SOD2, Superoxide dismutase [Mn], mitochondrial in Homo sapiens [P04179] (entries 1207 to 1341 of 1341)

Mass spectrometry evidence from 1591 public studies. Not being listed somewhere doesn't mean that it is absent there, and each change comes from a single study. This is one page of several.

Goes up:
skin biopsies of human volunteers and psoriasis patients; psoriatic lesional skin vs healthy skin: 2× (n=5)
human SNU-C5 colorectal cancer cells; IFNγ priming vs no priming, both infected with EPEC-0 for 2 h: 1.4× (n=2)
postoperative abdominal drain fluid from patients after pancreatic surgery; postoperative leakage vs no leakage, day 3 after surgery: 1.9× (n=14)
human T24 bladder cancer cells; 300 nM violacein (24 h) vs DMSO vehicle: 1.9× (n=5)
post-mortem middle temporal lobe grey matter from human donors; early-onset Alzheimer's disease vs age-matched cognitively unimpaired younger controls: 1.7× (n=11)
human THP-1 monocytic cells; LPS (100 ng/ml, 24 h) vs untreated: 28× (n=3)
human THP-1 cells; Semliki Forest virus infection vs mock: 2.2× (n=4)
PMA-differentiated human THP-1 cells expressing dCas9-KRAB (CRISPRi); LPS (100 ng/ml, 8 h) vs unstimulated: 4.1× (n=6)
serum-free conditioned medium from PMA-differentiated human THP-1 macrophages; M1 polarisation (IFN-γ and LPS) vs unpolarised M0: 16× (n=3)
PMA-differentiated human THP-1 macrophages; LPS + IFNγ (48 h) vs PBS control: 15× (n=4)
human THP-1 macrophages; OPE mixture 1:20,000 vs vehicle: 1.3× (n=3)
PMA-differentiated human THP-1 macrophages vs human THP-1 cells; PMA-differentiated M0 macrophages vs undifferentiated THP-1 monocytes: 4.9× (n=3)
PMA-differentiated human THP-1 macrophages; M1-like polarization (IFN-gamma + LPS) vs M0 macrophages: 2× (n=3)
human U1 promonocytic cells latently infected with HIV-1; DON vs untreated: 1.6× (n=3)
human U1 promonocytic cells latently infected with HIV-1; DON plus prostratin vs untreated: 1.6× (n=3)
human U251 glioblastoma cells under continuous temozolomide treatment; temozolomide for 6 days vs untreated: 2× (n=5)
human U251 glioblastoma cells under continuous temozolomide treatment; temozolomide for 10 days vs untreated: 1.8× (n=5)
human U251 glioblastoma cells under continuous temozolomide treatment; temozolomide for 13 days vs untreated: 1.5× (n=5)
human U-2 OS osteosarcoma cells; CPSF6 knockdown vs non-silencing control, both at 37 °C: 3.9× (n=4)
human U-2 OS osteosarcoma cells; CPSF6 knockdown vs non-silencing control, both at 32 °C: 3.1× (n=4)
human U-2 OS osteosarcoma cells; CPSF6 knockdown vs non-silencing control, both at 39 °C: 3.7× (n=4)
human U-2 OS osteosarcoma cells; IFN-γ (24 h) vs untreated control at 24 h: 1.6× (n=3)
human U937 cells; TNF (7 h) vs untreated: 2.9× (n=4)
human U937 promonocytic cells; DON vs untreated: 2× (n=3)
human U937 promonocytic cells; DON plus prostratin vs untreated: 2× (n=3)
human UM-Chor1 chordoma cells expressing Cas9; TBXT-inhibiting DARPin D4 vs control DARPin E3_5, both with non-targeting sgRNA: 4.5× (n=3)
human UM-Chor1 chordoma cells expressing Cas9; TBXT-inhibiting DARPin D4 vs control DARPin E3_5, both with IGFBP3 knockout: 3.7× (n=3)
urine of adult people; CKD stage 5 vs healthy controls: 8.4× (n=6)
urine of adult people; CKD stage 5 vs CKD stage 1: 5.5× (n=9)
tissue-engineered human veins; reconditioning with whole blood vs decellularized: 4× (n=15)
human WI-38 fibroblast cells; aging vs control: 3.7×

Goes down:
human ASC/TERT1 adipose-derived mesenchymal stem cells carrying an empty vector; osteogenic induction for 14 days vs growth medium (day 0), mock control cells: 2.3× (n=3)
human ASC/TERT1 adipose-derived mesenchymal stem cells carrying a control shRNA vector; osteogenic induction for 14 days vs growth medium (day 0), control shRNA cells: 4.4× (n=3)
primary B cells isolated from human peripheral blood and cultured; EBV infection (2 days) vs uninfected: 1.4× (n=3)
primary B cells isolated from human peripheral blood and cultured; EBV infection (4 days) vs uninfected: 1.9× (n=3)
primary B cells isolated from human peripheral blood and cultured; EBV infection (7 days) vs uninfected: 2.2× (n=3)
primary B cells isolated from human peripheral blood and cultured; EBV infection (14 days) vs uninfected: 2.8× (n=3)
primary B cells isolated from human peripheral blood and cultured; EBV infection (28 days) vs uninfected: 2.5× (n=3)
large extracellular vesicles isolated from blood plasma of healthy adults; 7 days storage vs immediate processing, citrate tube: 7.4× (n=3)
human C3A hepatocellular carcinoma cells; 3D culture vs 2D culture: 2.3× (n=3)
cerebrospinal fluid from human patients; subarachnoid hemorrhage vs control: 1.8× (n=4)
primary chronic lymphocytic leukemia B cells from peripheral blood of patients, cultured ex vivo; 96 h after BCR stimulation vs before stimulation: 1.6× (n=6)
embryoid bodies differentiated from human HS980 embryonic stem cells vs human HS980 embryonic stem cells; embryoid body differentiation vs undifferentiated stem cells: 1.3× (n=3)
human foreskin fibroblast line hFF; SBDS siRNA vs AllStars control siRNA, 4 days: 1.5× (n=3)
human hematopoietic stem cells cultured ex vivo; day 11 vs day 7 of culture: 3.3× (n=4)
hepatic progenitor cells (day 9 of differentiation) derived from human embryonic stem cells; HNF4A DNA-binding domain deletion vs wild type, at day 9: 2× (n=4)
immature hepatocytes (day 16 of differentiation) derived from human embryonic stem cells; HNF4A DNA-binding domain deletion vs wild type, at day 16: 3.4× (n=4)
human HFE145 gastric epithelial cells; IQGAP1 knockout vs parental: 4.4× (n=4)
human induced pluripotent stem cells 201B7 vs human dermal fibroblasts HDF1388 in culture; iPSC 201B7 vs parental dermal fibroblasts: 5.7× (n=3)
human induced pluripotent stem cells differentiated into keratinocytes in culture; day 17 of differentiation vs day 0: 1.8× (n=5)
human Ff-I01 iPSCs differentiated into hepatocyte-like cells in 2D culture; day 4 of differentiation vs day 0 iPSCs: 2.2× (n=2)
human K029A melanoma cells; chronic BRAF-inhibitor resistant vs parental, both DMSO-treated: 2.4× (n=3)
lysosomes isolated by Lyso-IP from human K562 CRISPRi cells (total lysosomal extract); MYLIP knockdown vs non-targeting control: 1.3× (n=3)
human LNCaP prostate cancer cells vs human RWPE-1 benign prostate epithelial cells; LNCaP prostate cancer cells vs benign RWPE-1 cells, both in MEM: 3.5× (n=3)
membrane proteins from human lung adenocarcinoma cell lines; CL1-5 cell line vs CL1-0 cell line: quantified only in CL1-0 (n=3)
human macrophages cultured on type I collagen; M2a vs M1 polarization, both in 3D collagen gel: 6.3× (n=2)
human MDA-MB-231 triple-negative breast cancer cells; TR-57 (150 nM, 48 h) vs DMSO vehicle: 3.1× (n=11)
human MDA-MB-231 breast cancer cells vs human MCF-10A breast epithelial cells; MDA-MB-231 triple-negative breast cancer cells vs non-tumorigenic MCF-10A cells: 31× (n=9)
WHO grade I meningioma tumour tissue from patients; formalin-fixed paraffin-embedded vs fresh frozen preservation: 1.7× (n=8)
surface proteins of human monocyte-derived macrophages differentiated in culture from CD14+ blood monocytes; interleukin-4 (M2a polarisation) vs M-CSF-only control: 2.7× (n=2)
primary human monocyte-derived macrophages differentiated in vitro from blood CD14+ monocytes; M2a (M-CSF, then IL-4 and IL-13) vs M1 (GM-CSF, then LPS and IFN-γ): 5.5× (n=4)
primary human monocyte-derived macrophages differentiated in vitro from blood CD14+ monocytes; M2c (M-CSF, then IL-10) vs M1 (GM-CSF, then LPS and IFN-γ): 3.4× (n=4)
human MRC-5 lung fibroblast cells; baicalein vs control, both stimulated with TGF-β1: 1.7× (n=3)
primary human myotubes differentiated in culture from skeletal muscle myoblasts in serum-free medium; IGF1 supplementation vs none, day 3 of differentiation: 1.9× (n=4)
primary human myotubes differentiated in culture from skeletal muscle myoblasts in serum-free medium; IGF1 supplementation vs none, day 5 of differentiation: 2.1× (n=4)
primary human myotubes differentiated in culture from skeletal muscle myoblasts in serum-free medium; IGF1 supplementation vs none, day 7 of differentiation: 1.8× (n=4)
primary human myotubes differentiated in culture from skeletal muscle myoblasts in serum-free medium; IGF1 supplementation vs none, day 8 of differentiation: 1.6× (n=4); this study has 2 more such comparisons
human oocytes; in vivo matured MII vs germinal vesicle stage: 2.2× (n=12)
formalin-fixed paraffin-embedded pancreas tissue from people; pancreatoblastoma vs normal: 2× (n=9)
human PC3 prostate cancer cells vs human RWPE-1 benign prostate epithelial cells; PC3 prostate cancer cells vs benign RWPE-1 cells, both in MEM: 2× (n=3)
human RD embryonal rhabdomyosarcoma cells; STAU1 knockdown vs control: 2× (n=3)
human RPE-1 cell lysates; ADAMTS9 knockout vs wild type: 1.6× (n=4)
in vitro differentiated human SGBS adipocytes; rosiglitazone vs DMSO (8 days): 2.3× (n=3)
formalin-fixed paraffin-embedded soft tissue sarcoma tumours from patients; synovial sarcoma vs undifferentiated pleomorphic sarcoma: 3.8× (n=8)
human SUM159 breast cancer cells; MZ1-resistant vs parental: 2.6× (n=4)
culture supernatant of human THP-1 cells; TNF plus cycloheximide (24 h) vs before treatment: 1.6× (n=4)
PMA-differentiated human THP-1 macrophages stimulated with LPS and IFNγ for 3 h; 2-bromopalmitate vs DMSO vehicle: 1.7× (n=3)
human naive pluripotent stem cells differentiated in 2D culture toward trophectoderm; 2% DMSO vs N2B27 medium without DMSO: 1.7×
human U2OS cells; EL133 vs DMSO: 1.6× (n=4)
human U2OS cells; Bardoxolone vs DMSO: 1.6× (n=4)

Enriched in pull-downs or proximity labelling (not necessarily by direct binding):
lysosome immunoprecipitations from human 293T cells expressing tagged TMEM192; TMEM192-3xHA vs TMEM192-2xFLAG IP, in TECPR2 mutant cells: 19× (n=4)
anti-His pull-downs from human HEK293T Flp-In T-REx cells after DSP cross-linking and digitonin lysis; AFG3L2-His pull-down vs cells without His-tagged bait: 3× (n=4)
anti-His pull-downs from human HEK293T Flp-In T-REx cells after DSP cross-linking and digitonin lysis; AFG3L2 E408Q-His pull-down vs cells without His-tagged bait: 3.3× (n=4)
human L3.6pl pancreatic cancer cells; 3D spheroids (tumor-initiating cell enriched) vs 2D culture: 1.6× (n=2)
human L3.6sl pancreatic cancer cells; 3D spheroids (tumor-initiating cell enriched) vs 2D culture: 1.5× (n=2)
primary high-grade serous ovarian cancer cells derived from patient ascites and cultured ex vivo; 3D spheres enriched for cancer stem cells vs adherent 2D culture: 2.1× (n=10)

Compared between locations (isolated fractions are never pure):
Homo sapiens; embryonal carcinoma cells vs foreskin fibroblasts: 3× lower (n=3)
Homo sapiens A549 cells; late vs early endosomes, infected without amphotericin B: 11× higher (n=3)
extracellular vesicles isolated by density gradient from postmortem brain tissue of individuals with Alzheimer's disease; density fraction 4 (endo-lysosomal-enriched EVs) vs fraction 1 (plasma membrane-enriched EVs): 2.2× lower (n=8)
extracellular vesicles isolated by density gradient from postmortem brain tissue of individuals with Alzheimer's disease; density fraction 7 (mitochondria-enriched EVs) vs fraction 4 (endo-lysosomal-enriched EVs): 2.7× higher (n=8)
archival FFPE triple-negative breast cancer tissue, laser-microdissected cellular neighborhoods; immune-enriched vs tumor-enriched cellular neighborhood: 4× higher (n=4)
Homo sapiens culture medium; CAF secretome vs colorectal cancer cell secretome: 1.5× higher (n=9)
Homo sapiens; cancer-associated fibroblasts vs cancer cell lines: 2.1× higher (n=3)
Homo sapiens CD4+ T cells; membrane/organelle fraction vs cytosol, resting cells: 5.1× higher (n=3)
Homo sapiens cultured cells; nucleus vs cytoplasm in mock-infected cells: 48× lower (n=4)
conditioned medium of human DiFi colorectal cancer cells; exomeres vs extracellular vesicle pellet, 2D culture: quantified only in Exomere 2D (n=3)
conditioned medium of human DiFi colorectal cancer cells; supermeres vs extracellular vesicle pellet, 2D culture: quantified only in Supermere 2D (n=3)
conditioned medium of human DiFi colorectal cancer cells; exomeres vs extracellular vesicle pellet, 3D culture: 2.7× higher (n=3)
conditioned medium of human DiFi colorectal cancer cells; supermeres vs extracellular vesicle pellet, 3D culture: 3.6× higher (n=3)
Homo sapiens; embryonic stem cells vs foreskin fibroblasts: 30× lower (n=3)
Homo sapiens; fibroblasts vs embryonic stem cells: 2.2× higher (n=3)
laser-capture microdissected formalin-fixed lung tissue from humans; fibroblastic foci vs IPF alveoli: 2× higher (n=12)
Homo sapiens; fibroblasts vs iPSCs: 3.4× higher (n=3)
Homo sapiens; foreskin fibroblasts vs HS980 embryonic stem cells: 1.4× higher (n=3)
Homo sapiens foreskin fibroblasts; nuclear vs cytoplasmic fraction, mock-infected: 19× lower (n=3)
Homo sapiens plasma membrane; HBMEC/ciB vs hCMEC/D3 plasma membrane: 17× lower (n=3)
Homo sapiens; immortalized HCMEC/D3 cells vs primary HBMVEC: 1.7× higher (n=3)
Homo sapiens HEK293F cells; nuclear fraction vs cytoplasmic fraction: 18× lower (n=4)
human HEK293T cells expressing cleavable epitope-tagged REEP5; microsomes vs cell lysate: 3.8× lower (n=3)
human HEK293T cells expressing cleavable epitope-tagged SEC61b; microsomes vs cell lysate: 2.9× lower (n=3)
Homo sapiens; hepatic stellate cells vs hepatocytes: 1.8× lower (n=3)
Homo sapiens; HepG2 cells vs PH5CH hepatocytes: 3.9× higher (n=3)
Homo sapiens; HLE cells vs PH5CH hepatocytes: 1.7× lower (n=3)
Homo sapiens; HUVECs vs iPSCs: 1.7× lower (n=3)
Homo sapiens; hiPS cells vs HEK293 cells, both carrying inducible KRAB-dCas9: 3.2× lower (n=3)
extracellular vesicles from conditioned medium of human Jurkat cells; 100,000 g pellet vs 10,000 g pellet: 18× lower (n=3)
Homo sapiens; KURAMOCHI vs NIHOVCAR3 cells: 2.4× higher (n=6)
Homo sapiens; KURAMOCHI vs CAOV3 cells: 3.1× lower (n=6)
Homo sapiens; liver sinusoidal endothelial cells vs hepatocytes: 30× lower (n=3)
Homo sapiens; low-density vs normal-density neutrophils, both from G-CSF-treated donors: 12× lower (n=6)
laser-microdissected formalin-fixed paraffin-embedded lung sections from people with idiopathic pulmonary fibrosis; blood vessels vs alveoli: 3.4× lower (n=3)
Homo sapiens; MCF-7 vs HEK293 cells: 4.3× lower (n=3)
extracellular vesicles from human MDA-MB-231 breast cancer cells; MoVes vs small EVs: 160× higher (n=3)
human neural stem cells; nucleus vs whole cell input: 4.4× lower (n=4)
human neural stem cells; nucleus vs cytosol: 6× lower (n=4)
Homo sapiens; hSYN1::dTomato+ neurons vs SOX2::EGFP+ progenitors at day 40: 1.5× higher (n=3)
Homo sapiens; ductal organoids vs exocrine tissue: 5.9× lower (n=2)
Homo sapiens; stroma vs tumor epithelium: 1.7× higher (n=15)
Homo sapiens; PC3 vs 22RV1 cells, both vehicle controls in full medium: 1.5× lower (n=2)
Homo sapiens; RKO cells vs iPSCs: 1.6× higher (n=3)
Homo sapiens; SCC-25 cells vs HSC-6 cells: quantified only in SCC-25 (n=3)
Homo sapiens; fibroblast-like synoviocytes vs mesenchymal stromal cells: 12× higher (n=5)

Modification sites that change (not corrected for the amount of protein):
K122 GlyGly(K) remnant of ubiquitin and ISG15 conjugation (P04179): lipid droplets isolated from oleic acid-treated, Mycobacterium tuberculosis-infected human THP-1 macrophages; ISG15 knockdown vs control: 4.2× lower (n=3)
K130 GlyGly(K) remnant of ubiquitin and ISG15 conjugation (P04179): lipid droplets isolated from oleic acid-treated, Mycobacterium tuberculosis-infected human THP-1 macrophages; ISG15 knockdown vs control: 3.5× lower (n=3)
S52 phosphorylation (P04179): human HepG2 cells; 10% serum (10 min) vs untreated: 11× higher (n=4)